# Fthl17b (Ferritin), Rattus norvegicus

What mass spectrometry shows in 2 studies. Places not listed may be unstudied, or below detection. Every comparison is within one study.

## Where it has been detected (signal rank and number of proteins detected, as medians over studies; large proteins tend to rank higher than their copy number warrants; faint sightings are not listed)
testis — no. 1200 of 4400 (2 studies, 660 to 1800)

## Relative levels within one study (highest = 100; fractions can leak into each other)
testis 100

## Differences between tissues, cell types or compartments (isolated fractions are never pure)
testis vs kidney [Rattus norvegicus]: quantified only in testis (n=4)